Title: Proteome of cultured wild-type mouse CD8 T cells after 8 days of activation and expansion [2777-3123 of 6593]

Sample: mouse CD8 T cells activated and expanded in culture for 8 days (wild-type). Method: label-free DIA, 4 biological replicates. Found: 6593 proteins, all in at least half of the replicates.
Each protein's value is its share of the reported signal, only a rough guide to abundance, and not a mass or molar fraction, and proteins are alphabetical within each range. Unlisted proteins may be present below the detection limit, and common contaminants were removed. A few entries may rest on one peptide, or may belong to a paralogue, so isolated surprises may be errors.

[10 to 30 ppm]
- Aatf
- Abhd14b
- Acot4/Acot2
- Acss1
- Adar
- Adgre5
- Aga
- Aldh4a1
- Alkbh5
- Ankfy1
- Ap3m1
- Ap3m2/Ap3m1
- Arfgap1
- Arhgap27
- Arl2
- Atp1a4
- Atp1b1
- Atp6v1c1
- Atp6v1d
- Atp6v1g1
- Atrx
- Aurkb/Aurka
- Bag1
- Baz2a
- Bcl11b
- Bcl2/Bcl2l1
- Bcl2l1
- Bcl2l13
- Birc6
- Bles03
- Borcs6
- Brcc3
- Brd7
- Bud23
- C1d
- Cblb
- Ccdc12
- Ccdc47
- Ccm2
- Ccnh
- Cd2ap
- Cd99
- Cdc123
- Cdc23
- Cdc34
- Cdc42se2
- Cers5
- Cert1
- Cgas
- Chd1
- Chlsn
- Ciao2b
- Cib1
- Cic
- Cks2
- Clasp2
- Cmc2
- Cnot2
- Cnot6l
- Colgalt1
- Comtd1
- Cops7b
- Cpt2
- Cript
- Crnkl1
- Ctdp1
- Cyth2/Cyth1
- Cyth4
- Czib
- Dcp1a
- Dcun1d5
- Ddb2
- Ddrgk1
- Ddx20
- Ddx49
- Dgkz
- Dhcr24
- Dhrs7b
- Dhx36
- Dido1
- Dnajc24
- Dpp9
- Dst
- Dus3l
- E2f4
- Eci1
- Eipr1
- Entpd5
- Ep300/Crebbp
- Epb41
- Eps15
- Erbin
- Ergic1
- Erlin2
- Exoc4
- Exosc7
- Ezh1/Ezh2
- Faf2
- Fam241a
- Fam98a/Fam98b
- Fdx1
- Fgl2
- Fgr/Fyn
- Flot2
- Foxred1
- Gadd45gip1
- Galnt2
- Gatd1
- Gbp5
- Gclc
- Gemin2
- Gimap3
- Git1/Git2
- Gmeb2
- Gne
- Gng12
- Gns
- Golga2
- Gosr2
- Gpd2
- Gramd4
- Gtf2a2
- Hbs1l
- Hccs
- Hdac3
- Heatr3
- Hectd3
- Hgh1
- Hip1r
- Hnrnpll
- Hscb
- Iah1
- Iap
- Ifitm3
- Igf2bp3
- Ikzf2/Ikzf1
- Il2ra
- Ilkap
- Imp3
- Incenp
- Inpp1
- Inpp5b
- Ints11
- Ints12
- Ints5
- Ints7
- Ints8
- Ipo11
- Irf3
- Irf9
- Isg20
- Isg20l2
- Iws1
- Jund
- Kdm1a
- Kdm5c
- Kif11
- Kif15
- Klhdc4
- Kntc1
- Lamtor1
- Lancl1
- Lgals9
- Limk2
- Lpcat3
- Lrrc8a
- Lsm12
- Mafg/Mafk
- Maip1
- Manba
- Map2k2
- Map2k4
- Mapre2
- Mavs
- Maz
- Mcrip1
- Mettl13
- Mfsd10
- Mlh1
- Mmut
- Morc3
- Mrpl18
- Mrpl19
- Mrps18b
- Mrps23
- Mrps25
- Mrps30
- Mrps9
- Msmo1
- Mt1
- Mt2
- Mtx1
- Myo18a
- Naa25
- Naga
- Napg
- Napsa
- Nbn
- Ndrg3
- Ndufaf2
- Ndufb7
- Nelfb
- Nfs1
- Nfyb
- Nosip
- Npc1
- Nrbp1
- Nrf1
- Nt5c2
- Nubp1
- Nudcd1
- Nudt9
- Nup43
- Nxn
- Osbpl8/Osbpl5
- Oxa1l
- Paox
- Parp3
- Parp9
- Pbk
- Pcbd2
- Pcnt
- Pde2a
- Pdk1
- Phpt1
- Pik3r4
- Pikfyve
- Pin1
- Pin4
- Pitpnc1
- Plekhf2
- Pnpo
- Pold4
- Ppil2
- Ppil3
- Ppm1b
- Ppp1cc
- Ppp4r2
- Psd4
- Psme3ip1
- Ptpn11
- Q8WUR0 – Protein C19orf12 homolog
- Qrich1
- Rab22a
- Rab5b
- Rabgap1
- Rabif
- Racgap1
- Rad1
- Ramac
- Rap2b/Rap2a/Rap2c
- Rbbp5
- Rbbp6
- Rbm26
- Rbm5
- Rbms1
- Rcn1
- Rcor1
- Reps1
- Rftn1
- Rin3
- Ring1/Rnf2
- Romo1
- Rpf1
- Rps6ka5
- Rrp8
- Rwdd1
- Rwdd4
- Saraf
- Scaf4
- Scaf8/Scaf4
- Scamp4
- Scly
- Sdr39u1
- Sec16a
- Sec24a
- Sgpl1
- Sgpp1
- Sh2d1a
- Sh2d3c
- Sigirr
- Slc16a1
- Slc25a1
- Slc25a13
- Slc35b2
- Slc38a1
- Smad2/Smad3
- Smarcad1
- Smg9
- Snrpe
- Snrpf
- Spag7
- Srpk2/Srpk1
- Stambp
- Stk38
- Strbp/Ilf3
- Stx4
- Stxbp1
- Stxbp5
- Surf1
- Syne1
- Sytl1
- Tacc1
- Tbc1d1
- Tbc1d10a
- Tex30
- Thoc1
- Thoc7
- Timeless
- Timm10
- Tmem167a
- Tmem214
- Tmem9/Tmem9b
- Tmod2
- Tnfaip8l2
- Tnik/Map4k4/Mink1
- Traf3ip3
- Traf6
- Trafd1
- Trappc6b
- Trim56
- Trmt6
- Tsnax
- Ttc7a
- Txlna
- Txndc5
- Ubfd1
- Ubxn7
- Ufl1
- Usp10
- Vps28
- Vps37b
- Vsir
- Washc1
- Washc4
- Wdr4
- Wdr70
- Wdr74
- Wdr75
- Wtap
- Xpot
- Ybx3
- Ythdc1
- Zc3hc1
- Zfpl1
- Znf706
- Znrd2